## PF3D7_0832200.1 – Plasmodium RESA N-terminal domain-containing protein in Plasmodium falciparum [A0A143ZWT9]

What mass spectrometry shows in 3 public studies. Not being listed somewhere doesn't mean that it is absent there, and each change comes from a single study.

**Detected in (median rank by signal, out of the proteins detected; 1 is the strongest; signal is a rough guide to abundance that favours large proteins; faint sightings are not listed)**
  asexual blood stage (Plasmodium falciparum with Homo sapiens) — rank 1200 of 5900 (1 study)
  cultured cells — rank 1000 of 3800 (2 studies, 770 to 1300)
  gametocytes — rank 1900 of 4300 (1 study)

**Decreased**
  Plasmodium falciparum IGP2 gametocytes in cultured human red blood cells; DPL deletion vs wild type, day 6: 1.7-fold (n=4)
  Plasmodium falciparum IGP2 gametocytes in cultured human red blood cells; DPL deletion vs wild type, day 9: 1.7-fold (n=4)
  Plasmodium falciparum IGP2 gametocytes in cultured human red blood cells; DPL deletion vs wild type, day 12: 1.5-fold (n=4)